**Metabolites detected in culture extracts of Streptomyces coelicolor carrying the pCAP03 vector**

Streptomyces coelicolor is a model actinomycete often used as a host for expressing gene clusters cloned from other bacteria, including clusters for lasso peptides, ribosomally made peptides with a threaded, knot-like structure. pCAP03 is a vector used to capture and integrate such clusters, and this strain carries the vector without an insert, serving as a baseline for the host's own metabolites. The culture was grown in M8 medium and its extract analysed by untargeted liquid chromatography with tandem mass spectrometry, with compounds named by spectral library matching.

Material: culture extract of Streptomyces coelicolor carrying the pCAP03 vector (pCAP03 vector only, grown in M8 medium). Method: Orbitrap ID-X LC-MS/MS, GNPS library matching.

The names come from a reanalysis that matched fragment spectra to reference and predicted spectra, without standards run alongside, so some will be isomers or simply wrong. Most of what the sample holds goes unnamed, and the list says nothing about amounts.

- 5'-Deoxy-5'-(methylsulfinyl)adenosine
- Deferoxamine
- Deferrioxamine E
- Dehydroxynocardamine
- Indolelactic acid
- Lumichrome
- N-Acetyltryptophan
- N6-Succinyladenosine
- Pantothenic acid
- Phenylacetylglutamic acid
- Phenylacetylglutamine
- pyroGlu-Pro

Three hydroxamate siderophores were identified: desferrioxamine B (listed as deferoxamine), desferrioxamine E and dehydroxynocardamine. Desferrioxamines are well-known iron chelators made by S. coelicolor itself. The identifications rest on library matching and were not confirmed with standards.